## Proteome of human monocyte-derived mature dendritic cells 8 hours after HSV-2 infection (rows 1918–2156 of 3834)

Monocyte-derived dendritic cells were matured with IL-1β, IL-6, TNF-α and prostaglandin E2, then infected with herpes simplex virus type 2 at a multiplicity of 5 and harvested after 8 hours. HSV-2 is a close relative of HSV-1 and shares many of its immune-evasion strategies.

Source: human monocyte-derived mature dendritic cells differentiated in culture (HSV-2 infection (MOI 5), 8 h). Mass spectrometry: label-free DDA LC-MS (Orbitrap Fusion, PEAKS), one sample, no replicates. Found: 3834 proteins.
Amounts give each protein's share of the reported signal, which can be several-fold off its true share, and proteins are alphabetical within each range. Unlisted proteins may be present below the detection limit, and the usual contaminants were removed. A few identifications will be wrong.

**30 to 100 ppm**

| gene name | description | matched species |
| --- | --- | --- |
| ABCD3 | ATP-binding cassette sub-family D member 3 | Homo sapiens |
| ABRAXAS2 | BRISC complex subunit Abraxas 2 | Homo sapiens |
| ACP2 | Lysosomal acid phosphatase | Homo sapiens |
| ACTB | Actin, cytoplasmic 1 | Homo sapiens |
| ACTR10 | Actin-related protein 10 | Homo sapiens |
| ADA | Adenosine deaminase | Homo sapiens |
| ADAM9 | Disintegrin and metalloproteinase domain-containing protein 9 | Homo sapiens |
| AFDN | Afadin | Homo sapiens |
| AGL | Glycogen debranching enzyme | Homo sapiens |
| AIF1 | Allograft inflammatory factor 1 | Homo sapiens |
| ALDH1B1 | Aldehyde dehydrogenase X, mitochondrial | Homo sapiens |
| ALG5 | Dolichyl-phosphate beta-glucosyltransferase | Homo sapiens |
| APIP | Methylthioribulose-1-phosphate dehydratase | Homo sapiens |
| ARF3 | ADP-ribosylation factor 3 | Homo sapiens |
| ARFGEF1 | Brefeldin A-inhibited guanine nucleotide-exchange protein 1 | Homo sapiens |
| ARFIP1 | Arfaptin-1 | Homo sapiens |
| ARHGAP10 | Rho GTPase-activating protein 10 | Homo sapiens |
| ARID1B | AT-rich interactive domain-containing protein 1B | Homo sapiens |
| ATP11C | Phospholipid-transporting ATPase IG | Homo sapiens |
| ATP2B1 | Plasma membrane calcium-transporting ATPase 1 | Homo sapiens |
| ATP2B4 | Plasma membrane calcium-transporting ATPase 4 | Homo sapiens |
| BABAM2 | BRISC and BRCA1-A complex member 2 | Homo sapiens |
| BCKDHB | 2-oxoisovalerate dehydrogenase subunit beta, mitochondrial | Homo sapiens |
| BCKDK | Branched-chain alpha-ketoacid dehydrogenase kinase | Homo sapiens |
| BCL10 | B-cell lymphoma/leukemia 10 | Homo sapiens |
| BIN2 | Bridging integrator 2 | Homo sapiens |
| BLTP3B | Bridge-like lipid transfer protein family member 3B | Homo sapiens |
| BORCS8 | BLOC-1-related complex subunit 8 | Homo sapiens |
| CALU | Calumenin | Homo sapiens |
| CCDC88A | Girdin | Homo sapiens |
| CD180 | CD180 antigen | Homo sapiens |
| CD83 | CD83 antigen | Homo sapiens |
| CD99 | CD99 antigen | Homo sapiens |
| CDK5 | Cyclin-dependent kinase 5 | Homo sapiens |
| CHERP | Calcium homeostasis endoplasmic reticulum protein | Homo sapiens |
| CHKB | Choline/ethanolamine kinase | Homo sapiens |
| CHMP4A | Charged multivesicular body protein 4a | Homo sapiens |
| CISD1 | CDGSH iron-sulfur domain-containing protein 1 | Homo sapiens |
| CKAP5 | Cytoskeleton-associated protein 5 | Homo sapiens |
| CLCC1 | Chloride channel CLIC-like protein 1 | Homo sapiens |
| CLNS1A | Methylosome subunit pICln | Homo sapiens |
| COA6 | Cytochrome c oxidase assembly factor 6 homolog | Homo sapiens |
| COMMD3 | COMM domain-containing protein 3 | Homo sapiens |
| COPS4 | COP9 signalosome complex subunit 4 | Homo sapiens |
| COPS6 | COP9 signalosome complex subunit 6 | Homo sapiens |
| COPS8 | COP9 signalosome complex subunit 8 | Homo sapiens |
| CRELD2 | Protein disulfide isomerase CRELD2 | Homo sapiens |
| CRK | Adapter molecule crk | Homo sapiens |
| CSTF1 | Cleavage stimulation factor subunit 1 | Homo sapiens |
| CTPS1 | CTP synthase 1 | Homo sapiens |
| CUL2 | Cullin-2 | Homo sapiens |
| CUL3 | Cullin-3 | Homo sapiens |
| CUL5 | Cullin-5 | Homo sapiens |
| CYP20A1 | Cytochrome P450 20A1 | Homo sapiens |
| DBR1 | Lariat debranching enzyme | Homo sapiens |
| DBT | Lipoamide acyltransferase component of branched-chain alpha-keto acid dehydrogenase complex, mitochondrial | Homo sapiens |
| DGAT1 | Diacylglycerol O-acyltransferase 1 | Homo sapiens |
| DHRS11 | Dehydrogenase/reductase SDR family member 11 | Homo sapiens |
| DNM1L | Dynamin-1-like protein | Homo sapiens |
| DOCK11 | Dedicator of cytokinesis protein 11 | Homo sapiens |
| DPF2 | Zinc finger protein ubi-d4 | Homo sapiens |
| DTD1 | D-aminoacyl-tRNA deacylase 1 | Homo sapiens |
| ENDOG | Endonuclease G, mitochondrial | Homo sapiens |
| ERLIN2 | Erlin-2 | Homo sapiens |
| ESYT2 | Extended synaptotagmin-2 | Homo sapiens |
| EXOC2 | Exocyst complex component 2 | Homo sapiens |
| FAM210A | Protein FAM210A | Homo sapiens |
| FAM50A | Protein FAM50A | Homo sapiens |
| FTH1 | Ferritin heavy chain | Homo sapiens |
| FXR1 | Fragile X mental retardation syndrome-related protein 1 | Homo sapiens |
| GBA1 | Lysosomal acid glucosylceramidase | Homo sapiens |
| GBF1 | Golgi-specific brefeldin A-resistance guanine nucleotide exchange factor 1 | Homo sapiens |
| GDAP2 | Ganglioside-induced differentiation-associated protein 2 | Homo sapiens |
| gG | Envelope glycoprotein G | Human herpesvirus 1 |
| gL | Envelope glycoprotein L | Human herpesvirus 1 |
| GLTP | Glycolipid transfer protein | Homo sapiens |
| GMIP | GEM-interacting protein | Homo sapiens |
| GNG2 | Guanine nucleotide-binding protein subunit gamma | Homo sapiens |
| GPD1 | Glycerol-3-phosphate dehydrogenase [NAD(+)], cytoplasmic | Homo sapiens |
| GRK2 | Beta-adrenergic receptor kinase 1 | Homo sapiens |
| H2AC20 | Histone H2A type 2-C | Homo sapiens |
| HCCS | Holocytochrome c-type synthase | Homo sapiens |
| HDGFL2 | Hepatoma-derived growth factor-related protein 2 | Homo sapiens |
| HEBP1 | Heme-binding protein 1 | Homo sapiens |
| HEXA | Beta-hexosaminidase | Homo sapiens |
| HGS | Hepatocyte growth factor-regulated tyrosine kinase substrate | Homo sapiens |
| HLA-B | HLA class I histocompatibility antigen, B alpha chain | Homo sapiens |
| HSD17B11 | Estradiol 17-beta-dehydrogenase 11 | Homo sapiens |
| HTT | Huntingtin | Homo sapiens |
| IFI35 | Interferon-induced 35 kDa protein | Homo sapiens |
| IFT25 | Intraflagellar transport protein 25 homolog | Homo sapiens |
| IGSF8 | Immunoglobulin superfamily member 8 | Homo sapiens |
| IKBKB | Inhibitor of nuclear factor kappa-B kinase subunit beta | Homo sapiens |
| IRGQ | Immunity-related GTPase family Q protein | Homo sapiens |
| ISG15 | Ubiquitin-like protein ISG15 | Homo sapiens |
| JUNB | Transcription factor JunB | Homo sapiens |
| KGD4 | Alpha-ketoglutarate dehydrogenase component 4 | Homo sapiens |
| KIFBP | KIF-binding protein | Homo sapiens |
| KMO | Kynurenine 3-monooxygenase | Homo sapiens |
| LARP1 | La-related protein 1 | Homo sapiens |
| LNPEP | Leucyl-cystinyl aminopeptidase | Homo sapiens |
| LPCAT1 | Lysophosphatidylcholine acyltransferase 1 | Homo sapiens |
| LPCAT3 | Lysophospholipid acyltransferase 5 | Homo sapiens |
| LRPAP1 | Alpha-2-macroglobulin receptor-associated protein | Homo sapiens |
| LUZP1 | Leucine zipper protein 1 | Homo sapiens |
| MAPK14 | Mitogen-activated protein kinase 14 | Homo sapiens |
| MCCC2 | Methylcrotonoyl-CoA carboxylase beta chain, mitochondrial | Homo sapiens |
| MCMBP | Mini-chromosome maintenance complex-binding protein | Homo sapiens |
| MGAT1 | Alpha-1,3-mannosyl-glycoprotein 2-beta-N-acetylglucosaminyltransferase | Homo sapiens |
| MIX23 | Protein MIX23 | Homo sapiens |
| MMS19 | MMS19 nucleotide excision repair protein homolog | Homo sapiens |
| MPC2 | Mitochondrial pyruvate carrier | Homo sapiens |
| MRPL39 | Large ribosomal subunit protein mL39 | Homo sapiens |
| MRPL48 | Large ribosomal subunit protein mL48 | Homo sapiens |
| MSMO1 | Methylsterol monooxygenase 1 | Homo sapiens |
| MTREX | Exosome RNA helicase MTR4 | Homo sapiens |
| MTSS1 | Protein MTSS 1 | Homo sapiens |
| MYO1C | Unconventional myosin-Ic | Homo sapiens |
| NAP1L1 | Nucleosome assembly protein 1-like 1 | Homo sapiens |
| NCBP2 | Nuclear cap-binding protein subunit 2 | Homo sapiens |
| NCLN | BOS complex subunit NCLN | Homo sapiens |
| NCSTN | Nicastrin | Homo sapiens |
| NDUFB11 | NADH dehydrogenase [ubiquinone] 1 beta subcomplex subunit 11, mitochondrial | Homo sapiens |
| NDUFB3 | NADH dehydrogenase [ubiquinone] 1 beta subcomplex subunit 3 | Homo sapiens |
| NDUFS2 | NADH dehydrogenase [ubiquinone] iron-sulfur protein 2, mitochondrial | Homo sapiens |
| NDUFS6 | NADH dehydrogenase [ubiquinone] iron-sulfur protein 6, mitochondrial | Homo sapiens |
| NEK6 | Serine/threonine-protein kinase Nek6 | Homo sapiens |
| NFKBIE | NF-kappa-B inhibitor epsilon | Homo sapiens |
| NPEPL1 | Probable aminopeptidase NPEPL1 | Homo sapiens |
| NRAS | GTPase NRas | Homo sapiens |
| NUB1 | NEDD8 ultimate buster 1 | Homo sapiens |
| NUP155 | Nuclear pore complex protein Nup155 | Homo sapiens |
| NUP54 | Nucleoporin p54 | Homo sapiens |
| OBSCN | Obscurin | Homo sapiens |
| OPA1 | Dynamin-like GTPase OPA1, mitochondrial | Homo sapiens |
| OVCA2 | Esterase OVCA2 | Homo sapiens |
| PANK4 | 4'-phosphopantetheine phosphatase | Homo sapiens |
| PARN | Poly(A)-specific ribonuclease PARN | Homo sapiens |
| PARP4 | Protein mono-ADP-ribosyltransferase PARP4 | Homo sapiens |
| PCNA | Proliferating cell nuclear antigen | Homo sapiens |
| PCYOX1 | Prenylcysteine oxidase 1 | Homo sapiens |
| PCYT1A | Choline-phosphate cytidylyltransferase A | Homo sapiens |
| PCYT2 | Ethanolamine-phosphate cytidylyltransferase | Homo sapiens |
| PDPK1 | 3-phosphoinositide-dependent protein kinase 1 | Homo sapiens |
| PDPR | Pyruvate dehydrogenase phosphatase regulatory subunit, mitochondrial | Homo sapiens |
| PFDN1 | Prefoldin subunit 1 | Homo sapiens |
| PMPCA | Mitochondrial-processing peptidase subunit alpha | Homo sapiens |
| PPIP5K2 | Inositol hexakisphosphate and diphosphoinositol-pentakisphosphate kinase 2 | Homo sapiens |
| PPP1CC | Serine/threonine-protein phosphatase | Homo sapiens |
| PPP2R2A | Serine/threonine-protein phosphatase 2A 55 kDa regulatory subunit B alpha isoform | Homo sapiens |
| PPP2R5D | Serine/threonine-protein phosphatase 2A 56 kDa regulatory subunit delta isoform | Homo sapiens |
| PPP3CA | Protein phosphatase 3 catalytic subunit alpha | Homo sapiens |
| PPP3CB | Serine/threonine-protein phosphatase 2B catalytic subunit beta isoform | Homo sapiens |
| PPP6R3 | Serine/threonine-protein phosphatase 6 regulatory subunit 3 | Homo sapiens |
| PRDX2 | Peroxiredoxin-2 | Homo sapiens |
| PRKAG1 | 5'-AMP-activated protein kinase subunit gamma-1 | Homo sapiens |
| PRKCA | Protein kinase C alpha type | Homo sapiens |
| PRMT5 | Protein arginine N-methyltransferase 5 | Homo sapiens |
| PRPF4 | U4/U6 small nuclear ribonucleoprotein Prp4 | Homo sapiens |
| PRPS1 | Ribose-phosphate pyrophosphokinase 1 | Homo sapiens |
| PTGES2 | Prostaglandin E synthase 2 | Homo sapiens |
| PTPN11 | Tyrosine-protein phosphatase non-receptor type 11 | Homo sapiens |
| PTPN7 | Tyrosine-protein phosphatase non-receptor type 7 | Homo sapiens |
| PUF60 | Poly(U)-binding-splicing factor PUF60 | Homo sapiens |
| PURA | Transcriptional activator protein Pur-alpha | Homo sapiens |
| PWP1 | Periodic tryptophan protein 1 homolog | Homo sapiens |
| QNG1 | Queuosine 5'-phosphate N-glycosylase/hydrolase | Homo sapiens |
| RAB34 | Ras-related protein Rab-34 | Homo sapiens |
| RAB35 | Ras-related protein Rab-35 | Homo sapiens |
| RAB3GAP2 | Rab3 GTPase-activating protein non-catalytic subunit | Homo sapiens |
| RAB4A | Ras-related protein Rab-4A | Homo sapiens |
| RABGGTB | Geranylgeranyl transferase type-2 subunit beta | Homo sapiens |
| RAE1 | mRNA export factor | Homo sapiens |
| RAP1GDS1 | Rap1 GTPase-GDP dissociation stimulator 1 | Homo sapiens |
| RBM4 | RNA-binding protein 4 | Homo sapiens |
| RCC1 | Regulator of chromosome condensation | Homo sapiens |
| RER1 | Protein RER1 | Homo sapiens |
| RETREG3 | Reticulophagy regulator 3 | Homo sapiens |
| RHOT1 | Mitochondrial Rho GTPase | Homo sapiens |
| RNF114 | E3 ubiquitin-protein ligase RNF114 | Homo sapiens |
| RPE | Ribulose-phosphate 3-epimerase | Homo sapiens |
| RUFY3 | Protein RUFY3 | Homo sapiens |
| SAFB | Scaffold attachment factor B1 | Homo sapiens |
| SAR1B | Small COPII coat GTPase SAR1B | Homo sapiens |
| SBDS | Ribosome maturation protein SBDS | Homo sapiens |
| SEC16A | Protein transport protein Sec16A | Homo sapiens |
| SEC24A | Protein transport protein Sec24A | Homo sapiens |
| SEC24B | Protein transport protein Sec24B | Homo sapiens |
| SEC63 | Translocation protein SEC63 homolog | Homo sapiens |
| SH3GL1 | Endophilin-A2 | Homo sapiens |
| SH3GLB1 | Endophilin-B1 | Homo sapiens |
| SIGLEC9 | Sialic acid-binding Ig-like lectin 9 | Homo sapiens |
| SLC12A9 | Solute carrier family 12 member 9 | Homo sapiens |
| SMC3 | Structural maintenance of chromosomes protein 3 | Homo sapiens |
| SNX4 | Sorting nexin-4 | Homo sapiens |
| SPAG9 | C-Jun-amino-terminal kinase-interacting protein 4 | Homo sapiens |
| SPECC1 | Cytospin-B | Homo sapiens |
| SRSF9 | Serine/arginine-rich splicing factor 9 | Homo sapiens |
| STAM | Signal transducing adapter molecule 1 | Homo sapiens |
| STAT5B | Signal transducer and activator of transcription 5B | Homo sapiens |
| STMN1 | Stathmin | Homo sapiens |
| SUMF2 | Inactive C-alpha-formylglycine-generating enzyme 2 | Homo sapiens |
| SUPT5H | Transcription elongation factor SPT5 | Homo sapiens |
| SYNE1 | Nesprin-1 | Homo sapiens |
| SYNPO | Synaptopodin | Homo sapiens |
| TACC3 | Transforming acidic coiled-coil-containing protein 3 | Homo sapiens |
| TBC1D10A | TBC1 domain family member 10A | Homo sapiens |
| TBC1D9B | TBC1 domain family member 9B | Homo sapiens |
| TCEA1 | Transcription elongation factor A protein 1 | Homo sapiens |
| TEX264 | Testis-expressed protein 264 | Homo sapiens |
| TIMM50 | Mitochondrial import inner membrane translocase subunit TIM50 | Homo sapiens |
| TMED4 | Transmembrane emp24 domain-containing protein 4 | Homo sapiens |
| TMSB4X | Thymosin beta-4 | Homo sapiens |
| TNIP1 | TNFAIP3-interacting protein 1 | Homo sapiens |
| TOR1AIP2 | Torsin-1A-interacting protein 2 | Homo sapiens |
| TRIM21 | E3 ubiquitin-protein ligase TRIM21 | Homo sapiens |
| TRMT112 | Multifunctional methyltransferase subunit TRM112-like protein | Homo sapiens |
| TRX1 | Triplex capsid protein 1 | Human herpesvirus 1 |
| TSC22D4 | TSC22 domain family protein 4 | Homo sapiens |
| TXNRD2 | Thioredoxin reductase 2 mitochondrial | Homo sapiens |
| U2SURP | U2 snRNP-associated SURP motif-containing protein | Homo sapiens |
| UBA7 | Ubiquitin-like modifier-activating enzyme 7 | Homo sapiens |
| UBE4A | Ubiquitin conjugation factor E4 A | Homo sapiens |
| UBFD1 | Ubiquitin domain-containing protein UBFD1 | Homo sapiens |
| UBL5 | Ubiquitin-like protein 5 | Homo sapiens |
| UFC1 | Ubiquitin-fold modifier-conjugating enzyme 1 | Homo sapiens |
| UGDH | UDP-glucose 6-dehydrogenase | Homo sapiens |
| UL41 | Virion host shutoff protein | Human herpesvirus 1 |
| UL45 | Envelope protein UL45 | Human herpesvirus 1 |
| VDAC3 | Non-selective voltage-gated ion channel VDAC3 | Homo sapiens |
| VPS36 | Vacuolar protein-sorting-associated protein 36 | Homo sapiens |
| VPS4A | Vacuolar protein sorting-associated protein 4A | Homo sapiens |
| WASHC4 | WASH complex subunit 4 | Homo sapiens |
| WDR37 | WD repeat-containing protein 37 | Homo sapiens |
| WDR44 | WD repeat-containing protein 44 | Homo sapiens |
| WDR5 | WD repeat-containing protein 5 | Homo sapiens |
| WDR82 | WD repeat-containing protein 82 | Homo sapiens |
| WFS1 | Wolframin | Homo sapiens |
| YBX3 | Y-box-binding protein 3 | Homo sapiens |